COPG1, Coatomer subunit gamma, Oryctolagus cuniculus [G1SQ22]

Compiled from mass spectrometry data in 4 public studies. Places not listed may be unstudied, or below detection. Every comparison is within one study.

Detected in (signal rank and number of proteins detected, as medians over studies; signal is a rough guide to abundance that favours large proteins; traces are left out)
- liver: #240 of 800 (3 studies, 230 to 750)
- heart left ventricle: #790 of 4300 (1 study)
- liver (Oryctolagus cuniculus with Rabbit haemorrhagic disease virus): #660 of 1200 (1 study)